Sus scrofa Uncharacterized protein (A0A287AEV6)

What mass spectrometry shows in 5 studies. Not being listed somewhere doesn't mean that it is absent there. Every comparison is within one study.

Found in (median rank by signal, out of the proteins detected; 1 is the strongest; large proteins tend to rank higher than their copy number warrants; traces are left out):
- heart left ventricle: #660 of 3500 (1 study)
- skeletal muscle: #430 of 780 (1 study)
- endometrium: #1200 of 5100 (1 study)
- stomach pylorus: #1000 of 3000 (1 study)
- duodenum: #1300 of 3500 (1 study)
- proximal colon: #1500 of 3500 (1 study)
- breast: #1200 of 2200 (1 study)
- jejunum: #2300 of 3500 (1 study)